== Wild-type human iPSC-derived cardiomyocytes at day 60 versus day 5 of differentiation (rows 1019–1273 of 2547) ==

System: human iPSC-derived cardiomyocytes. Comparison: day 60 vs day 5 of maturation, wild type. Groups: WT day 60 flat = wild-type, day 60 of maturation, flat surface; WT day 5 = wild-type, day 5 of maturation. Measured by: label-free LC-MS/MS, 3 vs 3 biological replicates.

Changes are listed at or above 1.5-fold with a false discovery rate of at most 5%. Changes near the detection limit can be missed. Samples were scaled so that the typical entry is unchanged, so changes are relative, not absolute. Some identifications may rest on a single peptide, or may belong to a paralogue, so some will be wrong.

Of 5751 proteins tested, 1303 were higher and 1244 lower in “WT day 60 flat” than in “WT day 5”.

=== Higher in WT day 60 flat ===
H0YIV9 (Glutamyl-tRNA(Gln) amidotransferase subunit C, mitochondrial): 9.1x, 3/3 agree, q=0.002; ANK3 (Ankyrin-3): 9x, 3/3 agree, q=0.001; ZFYVE16 (Zinc finger FYVE domain-containing protein 16): 9x, 3/3 agree, q=0.01; PHYKPL (5-phosphohydroxy-L-lysine phospho-lyase): 9x, 2/2 agree, q=0.01; NPTN (Neuroplastin): 9x, 3/3 agree, q=0.003; SVIL (Supervillin): 8.9x, 3/3 agree, q=0.0009; ATP5PB (ATP synthase peripheral stalk subunit b, mitochondrial): 8.9x, 3/3 agree, q=0.0001; GOT1 (Aspartate aminotransferase, cytoplasmic): 8.9x, 3/3 agree, q=0.0008; MAPRE3 (Microtubule-associated protein RP/EB family member 3): 8.9x, 3/3 agree, q=0.001.
ACOT13 (Acyl-coenzyme A thioesterase 13): 8.9x, 3/3 agree, q=0.0005; HADHB (Trifunctional enzyme subunit beta, mitochondrial): 8.9x, 3/3 agree, q=0.0001; SPG7 (Paraplegin): 8.8x, 3/3 agree, q=0.0005; THSD4 (Thrombospondin type-1 domain-containing protein 4): 8.8x, 3/3 agree, q=0.02; SLC38A10 (Putative sodium-coupled neutral amino acid transporter 10): 8.8x, 3/3 agree, q=0.02; MPC1 (Mitochondrial pyruvate carrier 1): 8.8x, 3/3 agree, q=0.02; SYNE1 (Nesprin-1): 8.7x, 3/3 agree, q=0.001; CD44 (CD44 antigen): 8.7x, 3/3 agree, q=0.01; STBD1 (Starch-binding domain-containing protein 1): 8.7x, 3/3 agree, q=0.002.
ATP5F1B (ATP synthase F(1) complex subunit beta, mitochondrial): 8.7x, 3/3 agree, q=7e-05; BPNT1 (3'(2'),5'-bisphosphate nucleotidase 1): 8.6x, 3/3 agree, q=0.001; OPA3 (Optic atrophy 3 protein): 8.6x, 3/3 agree, q=0.0009; BCAM (Basal cell adhesion molecule): 8.5x, 3/3 agree, q=0.0002; MAPK8IP3 (C-Jun-amino-terminal kinase-interacting protein 3): 8.5x, 3/3 agree, q=0.003; IVD (Butyryl-CoA dehydrogenase): 8.4x, 3/3 agree, q=0.0003; LGALS3 (Galectin): 8.4x, 3/3 agree, q=0.003; ECHDC3 (Enoyl-CoA hydratase domain-containing protein 3, mitochondrial): 8.4x, 3/3 agree, q=0.001; COL5A1 (Collagen alpha-1(V) chain): 8.4x, 3/3 agree, q=0.02.
CAV1 (Caveolin-1): 8.3x, 3/3 agree, q=0.002; NDUFA2 (NADH dehydrogenase [ubiquinone] 1 alpha subcomplex subunit 2): 8.3x, 2/2 agree, q=0.02; SPAG1 (Sperm-associated antigen 1): 8.3x, 3/3 agree, q=0.004; TIMM10 (Mitochondrial import inner membrane translocase subunit Tim10): 8.3x, 3/3 agree, q=0.005; KIDINS220 (Kinase D-interacting substrate of 220 kDa): 8.2x, 3/3 agree, q=0.005; CAMK2D (Calcium/calmodulin-dependent protein kinase type II subunit delta): 8.2x, 3/3 agree, q=0.0004; BCAT2 (Branched-chain-amino-acid aminotransferase, mitochondrial): 8.2x, 3/3 agree, q=0.0005; PDHB (Pyruvate dehydrogenase E1 component subunit beta, mitochondrial): 8.2x, 3/3 agree, q=0.0002; FUT7 (Alpha-(1,3)-fucosyltransferase 7): 8.2x, 2/2 agree, q=0.03.
MYPN (Myopalladin): 8.2x, 3/3 agree, q=0.007; EML2 (Echinoderm microtubule-associated protein-like 2): 8.1x, 3/3 agree, q=0.0004; MICAL2 ([F-actin]-monooxygenase MICAL2): 8.1x, 3/3 agree, q=0.004; BCAS3 (BCAS3 microtubule associated cell migration factor): 8.1x, 3/3 agree, q=0.003; MAN2B2 (Epididymis-specific alpha-mannosidase): 8x, 2/2 agree, q=0.006; SDR39U1 (Epimerase family protein SDR39U1): 8x, 3/3 agree, q=0.003; CHDH (Choline dehydrogenase, mitochondrial): 8x, 3/3 agree, q=0.002; MIF4GD (MIF4G domain-containing protein): 8x, 3/3 agree, q=0.003; TBCEL (Tubulin-specific chaperone cofactor E-like protein): 8x, 3/3 agree, q=0.0005.
KLHL21 (Kelch-like protein 21): 8x, 3/3 agree, q=0.003; CHST14 (Carbohydrate sulfotransferase 14): 8x, 2/2 agree, q=0.01; HCN1 (Potassium/sodium hyperpolarization-activated cyclic nucleotide-gated channel 1): 7.9x, 3/3 agree, q=0.004; FZD1 (Frizzled-1): 7.9x, 3/3 agree, q=0.01; ATP1A2 (Sodium/potassium-transporting ATPase subunit alpha): 7.9x, 3/3 agree, q=0.003; ATP5F1D (ATP synthase F(1) complex subunit delta, mitochondrial): 7.9x, 3/3 agree, q=0.0003; RAB12 (Ras-related protein Rab-12): 7.8x, 3/3 agree, q=0.002; COX6B1 (Cytochrome c oxidase subunit 6B1): 7.8x, 3/3 agree, q=0.001; ARL6IP5 (PRA1 family protein 3): 7.8x, 3/3 agree, q=0.004.
MRPL9 (Large ribosomal subunit protein bL9m): 7.8x, 3/3 agree, q=0.0005; PFKM (ATP-dependent 6-phosphofructokinase, muscle type): 7.8x, 3/3 agree, q=0.0003; SLC25A11 (Mitochondrial 2-oxoglutarate/malate carrier protein): 7.8x, 3/3 agree, q=0.001; FAHD1 (Oxaloacetate tautomerase FAHD1, mitochondrial): 7.7x, 3/3 agree, q=0.0003; PDZK1 (Na(+)/H(+) exchange regulatory cofactor NHE-RF3): 7.7x, 3/3 agree, q=0.005; SERPINE1 (Plasminogen activator inhibitor 1): 7.7x, 3/3 agree, q=0.004; PDLIM4 (PDZ and LIM domain protein 4): 7.7x, 3/3 agree, q=0.006; NUDT19 (Acyl-coenzyme A diphosphatase NUDT19): 7.7x, 3/3 agree, q=0.007; MDH1 (Malate dehydrogenase): 7.7x, 3/3 agree, q=0.001.
NDUFA10 (NADH dehydrogenase [ubiquinone] 1 alpha subcomplex subunit 10, mitochondrial): 7.7x, 3/3 agree, q=0.0004; BACE1 (Beta-secretase 1): 7.7x, 3/3 agree, q=0.003; PPIC (Peptidyl-prolyl cis-trans isomerase C): 7.7x, 3/3 agree, q=0.0005; STK39 (STE20/SPS1-related proline-alanine-rich protein kinase): 7.7x, 3/3 agree, q=0.002; PDLIM1 (PDZ and LIM domain protein 1): 7.7x, 3/3 agree, q=0.0008; ATF7IP (Activating transcription factor 7-interacting protein 1): 7.6x, 2/2 agree, q=0.007; ABR (Active breakpoint cluster region-related protein): 7.6x, 3/3 agree, q=0.0009; PRKCA (Protein kinase C alpha type): 7.6x, 3/3 agree, q=0.003; ACVR1B (Activin receptor type-1B): 7.6x, 3/3 agree, q=0.002.
DPYSL4 (Dihydropyrimidinase-related protein 4): 7.6x, 3/3 agree, q=0.008; PALM2AKAP2 (PALM2-AKAP2 fusion protein): 7.6x, 3/3 agree, q=0.001; MTFR1L (Mitochondrial fission regulator 1-like): 7.5x, 3/3 agree, q=0.01; RMDN1 (Regulator of microtubule dynamics protein 1): 7.5x, 3/3 agree, q=0.002; PMM1 (Phosphomannomutase 1): 7.5x, 3/3 agree, q=0.001; ACBD3 (Golgi resident protein GCP60): 7.5x, 2/2 agree, q=0.02; F5H5P2 (2-oxoisovalerate dehydrogenase subunit alpha): 7.5x, 3/3 agree, q=0.0005; RSC1A1 (Regulatory solute carrier protein family 1 member 1): 7.5x, 3/3 agree, q=0.04; OPTN (Optineurin): 7.4x, 3/3 agree, q=0.007.
ATP5MG (ATP synthase F(0) complex subunit g, mitochondrial): 7.4x, 3/3 agree, q=0.002; GMPR (GMP reductase 1): 7.4x, 3/3 agree, q=0.003; RDH13 (Retinol dehydrogenase 13): 7.4x, 3/3 agree, q=0.002; TPM2 (Beta tropomyosin isoform): 7.3x, 3/3 agree, q=0.003; FH (Fumarate hydratase, mitochondrial): 7.3x, 3/3 agree, q=0.0002; RELN (Reelin): 7.3x, 2/2 agree, q=0.007; COQ9 (Ubiquinone biosynthesis protein COQ9, mitochondrial): 7.3x, 3/3 agree, q=0.0004; CAT (Catalase): 7.3x, 3/3 agree, q=0.0003; ETFB (Electron transfer flavoprotein subunit beta): 7.3x, 3/3 agree, q=0.0002.
RDH14 (Retinol dehydrogenase 14): 7.2x, 3/3 agree, q=0.007; GYG1 (Glycogenin-1): 7.2x, 3/3 agree, q=0.01; PLCB4 (1-phosphatidylinositol 4,5-bisphosphate phosphodiesterase beta-4): 7.2x, 2/2 agree, q=0.01; LSM6 (U6 snRNA-associated Sm-like protein LSm6): 7.2x, 3/3 agree, q=0.003; DUSP3 (Dual specificity protein phosphatase 3): 7.1x, 3/3 agree, q=0.002; CAMK2B (Calcium/calmodulin-dependent protein kinase type II subunit beta): 7.1x, 3/3 agree, q=0.001; GSTK1 (Glutathione S-transferase kappa 1): 7.1x, 3/3 agree, q=0.0005; PM20D2 (Xaa-Arg dipeptidase): 7.1x, 3/3 agree, q=0.02; PRKAR2B (cAMP-dependent protein kinase type II-beta regulatory subunit): 7.1x, 3/3 agree, q=0.002.
PCBD1 (Pterin-4-alpha-carbinolamine dehydratase): 7.1x, 3/3 agree, q=0.002; PALLD (Palladin): 7.1x, 3/3 agree, q=0.0002; SPHKAP (A-kinase anchor protein SPHKAP): 7x, 3/3 agree, q=0.002; PDHA1 (Pyruvate dehydrogenase E1 component subunit alpha, somatic form, mitochondrial): 7x, 3/3 agree, q=0.0001; SDHB (Succinate dehydrogenase [ubiquinone] iron-sulfur subunit, mitochondrial): 7x, 3/3 agree, q=0.01; CHST12 (Carbohydrate sulfotransferase 12): 7x, 3/3 agree, q=0.009; ATP5F1A (ATP synthase F(1) complex subunit alpha, mitochondrial): 7x, 3/3 agree, q=0.0002; MT-ND2 (NADH-ubiquinone oxidoreductase chain 2): 7x, 3/3 agree, q=0.02; KANK2 (KN motif and ankyrin repeat domain-containing protein 2): 7x, 3/3 agree, q=0.002.
OGDHL (2-oxoglutarate dehydrogenase-like, mitochondrial): 7x, 3/3 agree, q=0.002; FAM162A (Protein FAM162A): 7x, 3/3 agree, q=0.009; PTGR2 (Prostaglandin reductase 2): 7x, 3/3 agree, q=0.005; SNX18 (Sorting nexin-18): 6.9x, 2/2 agree, q=0.004; C1orf198 (Uncharacterized protein C1orf198): 6.9x, 3/3 agree, q=0.04; AMT (Aminomethyltransferase, mitochondrial): 6.9x, 3/3 agree, q=0.004; PPP1R12C (Protein phosphatase 1 regulatory subunit 12C): 6.9x, 3/3 agree, q=0.009; THEM6 (Protein THEM6): 6.9x, 3/3 agree, q=0.005; CPT1A (Carnitine O-palmitoyltransferase 1, liver isoform): 6.9x, 3/3 agree, q=0.003.
STRN3 (Striatin-3): 6.8x, 3/3 agree, q=0.01; MYL1 (Myosin light chain 1/3, skeletal muscle isoform): 6.8x, 3/3 agree, q=0.05; MICOS13 (MICOS complex subunit MIC13): 6.8x, 3/3 agree, q=0.005; NAXE (NAD(P)H-hydrate epimerase): 6.7x, 3/3 agree, q=0.01; ANXA11 (Annexin A11): 6.7x, 3/3 agree, q=0.002; MLYCD (Malonyl-CoA decarboxylase, mitochondrial): 6.7x, 3/3 agree, q=0.001; CAP2 (Adenylyl cyclase-associated protein 2): 6.7x, 3/3 agree, q=0.0006; SYDE1 (Rho GTPase-activating protein SYDE1): 6.7x, 3/3 agree, q=0.004; BAK1 (Bcl-2 homologous antagonist/killer): 6.7x, 3/3 agree, q=0.009.
ALPK3 (Alpha-protein kinase 3): 6.7x, 3/3 agree, q=0.01.

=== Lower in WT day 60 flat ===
YEATS4 (YEATS domain-containing protein 4): 5x, 3/3 agree, q=0.01; SNRNP40 (U5 small nuclear ribonucleoprotein 40 kDa protein): 5x, 3/3 agree, q=0.04; TRIP6 (Thyroid receptor-interacting protein 6): 5x, 3/3 agree, q=0.02; SIRT1 (NAD-dependent protein deacetylase sirtuin-1): 5x, 3/3 agree, q=0.005; TRMT6 (tRNA (adenine(58)-N(1))-methyltransferase non-catalytic subunit TRM6): 4.9x, 3/3 agree, q=0.009; CFDP1 (Craniofacial development protein 1): 4.9x, 3/3 agree, q=0.02; ACAT2 (Acetyl-CoA acetyltransferase, cytosolic): 4.9x, 3/3 agree, q=0.0004; PSIP1 (PC4 and SFRS1-interacting protein): 4.9x, 3/3 agree, q=0.008; RANBP1 (Ran-specific GTPase-activating protein): 4.9x, 3/3 agree, q=0.005; NUP107 (Nuclear pore complex protein Nup107): 4.9x, 3/3 agree, q=0.005; DIS3 (Exosome complex exonuclease RRP44): 4.9x, 3/3 agree, q=0.006; SMC2 (Structural maintenance of chromosomes protein 2): 4.9x, 3/3 agree, q=0.0007; ZNF143 (Zinc finger protein 143): 4.9x, 3/3 agree, q=0.01; NCAPD2 (Condensin complex subunit 1): 4.9x, 3/3 agree, q=0.04; HPF1 (Histone PARylation factor 1): 4.9x, 3/3 agree, q=0.008; PWP2 (Periodic tryptophan protein 2 homolog): 4.8x, 3/3 agree, q=0.02; SET (Protein SET): 4.8x, 3/3 agree, q=0.002; ARFGAP1 (ADP-ribosylation factor GTPase-activating protein 1): 4.8x, 3/3 agree, q=0.004; MFAP1 (Microfibrillar-associated protein 1): 4.8x, 3/3 agree, q=0.004; RFC5 (Replication factor C subunit 5): 4.8x, 3/3 agree, q=0.007; SPIN1 (Spindlin-1): 4.8x, 3/3 agree, q=0.007; SSRP1 (FACT complex subunit SSRP1): 4.8x, 3/3 agree, q=0.001.
PPP1R10 (Serine/threonine-protein phosphatase 1 regulatory subunit 10): 4.8x, 3/3 agree, q=0.009; NLN (Neurolysin, mitochondrial): 4.8x, 3/3 agree, q=0.002; SENP1 (Sentrin-specific protease 1): 4.8x, 3/3 agree, q=0.005; BPTF (Nucleosome-remodeling factor subunit BPTF): 4.7x, 3/3 agree, q=0.03; TAF6 (Transcription initiation factor TFIID subunit 6): 4.7x, 3/3 agree, q=0.004; SNW1 (SNW domain-containing protein 1): 4.7x, 3/3 agree, q=0.01; NELFE (Negative elongation factor E): 4.7x, 3/3 agree, q=0.03; ANLN (Anillin): 4.7x, 2/2 agree, q=0.04; PRKD1 (Serine/threonine-protein kinase): 4.7x, 3/3 agree, q=0.006; ADSS2 (Adenylosuccinate synthetase isozyme 2): 4.7x, 3/3 agree, q=0.002; NEU1 (Sialidase-1): 4.7x, 3/3 agree, q=0.005; TKFC (Triokinase/FMN cyclase): 4.7x, 3/3 agree, q=0.002; CAMKMT (Calmodulin-lysine N-methyltransferase): 4.7x, 3/3 agree, q=0.007; WAPL (Wings apart-like protein homolog): 4.7x, 3/3 agree, q=0.01; TNPO3 (Transportin-3): 4.7x, 3/3 agree, q=0.02; LTV1 (Protein LTV1 homolog): 4.7x, 2/2 agree, q=0.02; MSH2 (DNA mismatch repair protein Msh2): 4.7x, 3/3 agree, q=0.001; ZBTB2 (Zinc finger and BTB domain-containing protein 2): 4.7x, 3/3 agree, q=0.005; ACTR5 (Actin-related protein 5): 4.7x, 2/2 agree, q=0.01; SF1 (Splicing factor 1): 4.7x, 3/3 agree, q=0.006; SPC25 (Kinetochore protein Spc25): 4.7x, 3/3 agree, q=0.02; ASCC3 (Activating signal cointegrator 1 complex subunit 3): 4.6x, 3/3 agree, q=0.008.
DDX21 (Nucleolar RNA helicase 2): 4.6x, 3/3 agree, q=0.001; FSCN1 (Fascin): 4.6x, 3/3 agree, q=0.002; SRGAP2 (SLIT-ROBO Rho GTPase-activating protein 2): 4.6x, 3/3 agree, q=0.005; UTP20 (Small subunit processome component 20 homolog): 4.6x, 3/3 agree, q=0.006; RANBP2 (E3 SUMO-protein ligase RanBP2): 4.6x, 3/3 agree, q=0.002; H1-5 (Histone H1.5): 4.6x, 2/2 agree, q=0.03; MCM3AP (Germinal-center associated nuclear protein): 4.6x, 3/3 agree, q=0.007; RBBP4 (Histone-binding protein RBBP4): 4.6x, 3/3 agree, q=0.0004; HAT1 (Histone acetyltransferase type B catalytic subunit): 4.6x, 3/3 agree, q=0.0009; HAUS7 (HAUS augmin-like complex subunit 7): 4.5x, 3/3 agree, q=0.02; RNGTT (mRNA-capping enzyme): 4.5x, 3/3 agree, q=0.009; NCOR1 (Nuclear receptor corepressor 1): 4.5x, 2/2 agree, q=0.05; PAPSS2 (Bifunctional 3'-phosphoadenosine 5'-phosphosulfate synthase 2): 4.5x, 3/3 agree, q=0.04; GGA3 (ADP-ribosylation factor-binding protein GGA3): 4.5x, 2/2 agree, q=0.004; ASF1A (Histone chaperone ASF1A): 4.5x, 3/3 agree, q=0.03; DPYSL2 (Dihydropyrimidinase-related protein 2): 4.5x, 3/3 agree, q=0.006; NOL11 (Nucleolar protein 11): 4.5x, 3/3 agree, q=0.005; ZC3HC1 (Zinc finger C3HC-type protein 1): 4.5x, 3/3 agree, q=0.002; IMPA2 (Inositol monophosphatase 2): 4.5x, 2/2 agree, q=0.03; IK (Protein Red): 4.5x, 3/3 agree, q=0.004; GULP1 (PTB domain-containing engulfment adapter protein 1): 4.4x, 3/3 agree, q=0.01; NIFK (MKI67 FHA domain-interacting nucleolar phosphoprotein): 4.4x, 3/3 agree, q=0.03.
PWP1 (Periodic tryptophan protein 1 homolog): 4.4x, 3/3 agree, q=0.0008; PUM1 (Pumilio homolog 1): 4.4x, 3/3 agree, q=0.001; USP10 (Ubiquitin carboxyl-terminal hydrolase 10): 4.4x, 3/3 agree, q=0.005; PCK2 (Phosphoenolpyruvate carboxykinase [GTP], mitochondrial): 4.4x, 3/3 agree, q=0.004; NFYB (Nuclear transcription factor Y subunit beta): 4.4x, 2/2 agree, q=0.009; IPO8 (Importin-8): 4.4x, 3/3 agree, q=0.01; CLINT1 (Clathrin interactor 1): 4.4x, 3/3 agree, q=0.03; RIOK1 (Serine/threonine-protein kinase RIO1): 4.4x, 3/3 agree, q=0.005; THUMPD3 (tRNA (guanine(6)-N(2))-methyltransferase THUMP3): 4.4x, 3/3 agree, q=0.02; HECW1 (E3 ubiquitin-protein ligase HECW1): 4.4x, 3/3 agree, q=0.002; EXOSC2 (Exosome complex component RRP4): 4.3x, 3/3 agree, q=0.003; EML4 (Echinoderm microtubule-associated protein-like 4): 4.3x, 3/3 agree, q=0.003; KDM1A (Lysine-specific histone demethylase): 4.3x, 3/3 agree, q=0.004; ACOT7 (Cytosolic acyl coenzyme A thioester hydrolase): 4.3x, 3/3 agree, q=0.007; ARID3A (AT-rich interactive domain-containing protein 3A): 4.3x, 3/3 agree, q=0.008; EP300 (Histone acetyltransferase p300): 4.3x, 2/2 agree, q=0.04; CDCA2 (Cell division cycle-associated protein 2): 4.3x, 2/2 agree, q=0.02; PKP4 (Plakophilin-4): 4.3x, 3/3 agree, q=0.04; WDR33 (pre-mRNA 3' end processing protein WDR33): 4.3x, 3/3 agree, q=0.002; ZCCHC17 (Nucleolar protein of 40 kDa): 4.3x, 2/2 agree, q=0.05; SUPT5H (Transcription elongation factor SPT5): 4.3x, 3/3 agree, q=0.006; PDCD11 (Protein RRP5 homolog): 4.3x, 3/3 agree, q=0.001.
SRSF4 (Serine/arginine-rich-splicing factor 4): 4.3x, 3/3 agree, q=0.006; TRAPPC13 (Trafficking protein particle complex subunit 13): 4.3x, 3/3 agree, q=0.03; PSMG2 (Proteasome assembly chaperone 2): 4.3x, 3/3 agree, q=0.004; LIG3 (DNA ligase 3): 4.3x, 3/3 agree, q=0.004; DDX42 (ATP-dependent RNA helicase DDX42): 4.3x, 3/3 agree, q=0.0008; GLMP (Glycosylated lysosomal membrane protein): 4.3x, 2/2 agree, q=0.04; LOC127814297 (RNA-binding protein 27): 4.3x, 3/3 agree, q=0.02; PDE12 (2',5'-phosphodiesterase 12): 4.3x, 3/3 agree, q=0.03; AGPAT5 (1-acyl-sn-glycerol-3-phosphate acyltransferase epsilon): 4.2x, 3/3 agree, q=0.05; CBL (E3 ubiquitin-protein ligase CBL): 4.2x, 3/3 agree, q=0.004; SEPHS1 (Selenide, water dikinase 1): 4.2x, 3/3 agree, q=0.02; CHD4 (DNA helicase): 4.2x, 3/3 agree, q=0.002; SERPINB9 (Serpin B9): 4.2x, 3/3 agree, q=0.0009; WDR82 (WD repeat-containing protein 82): 4.2x, 3/3 agree, q=0.02; SMARCD1 (SWI/SNF-related matrix-associated actin-dependent regulator of chromatin subfamily D member 1): 4.2x, 3/3 agree, q=0.004; DDX47 (Probable ATP-dependent RNA helicase DDX47): 4.2x, 3/3 agree, q=0.004; SLC3A2 (4F2 cell-surface antigen heavy chain): 4.2x, 3/3 agree, q=0.005; ACACA (Acetyl-CoA carboxylase 1): 4.2x, 3/3 agree, q=0.006; JCAD (Junctional cadherin 5-associated protein): 4.2x, 2/2 agree, q=0.04; CETN2 (Centrin-2): 4.2x, 3/3 agree, q=0.01; SMARCAL1 (SWI/SNF-related matrix-associated actin-dependent regulator of chromatin subfamily A-like protein 1): 4.2x, 3/3 agree, q=0.02; HEATR3 (HEAT repeat-containing protein 3): 4.2x, 3/3 agree, q=0.04.
BYSL (Bystin): 4.2x, 3/3 agree, q=0.004; PTPRA (Receptor-type tyrosine-protein phosphatase alpha): 4.2x, 3/3 agree, q=0.01; SCLY (Selenocysteine lyase): 4.2x, 3/3 agree, q=0.03; GEMIN7 (Gem-associated protein 7): 4.1x, 3/3 agree, q=0.01; USP11 (Ubiquitin carboxyl-terminal hydrolase 11): 4.1x, 3/3 agree, q=0.01; METTL13 (eEF1A lysine and N-terminal methyltransferase): 4.1x, 3/3 agree, q=0.04; SMAD5 (Mothers against decapentaplegic homolog 5): 4.1x, 3/3 agree, q=0.02; MYBBP1A (Myb-binding protein 1A): 4.1x, 3/3 agree, q=0.003; MCM6 (DNA replication licensing factor MCM6): 4.1x, 3/3 agree, q=0.001; MIER1 (Mesoderm induction early response protein 1): 4.1x, 2/2 agree, q=0.02; TMEM214 (Transmembrane protein 214): 4.1x, 2/2 agree, q=0.03; RPL7L1 (Ribosomal protein uL30-like): 4.1x, 3/3 agree, q=0.003; ANAPC5 (Anaphase-promoting complex subunit 5): 4.1x, 3/3 agree, q=0.008; UCHL1 (Ubiquitin carboxyl-terminal hydrolase isozyme L1): 4.1x, 3/3 agree, q=0.001; PNP (Purine nucleoside phosphorylase): 4.1x, 3/3 agree, q=0.003; STRIP1 (Striatin-interacting protein 1): 4.1x, 2/2 agree, q=0.01; SMARCA5 (SWI/SNF-related matrix-associated actin-dependent regulator of chromatin subfamily A member 5): 4.1x, 3/3 agree, q=0.01; NDC1 (Nucleoporin NDC1): 4x, 3/3 agree, q=0.009.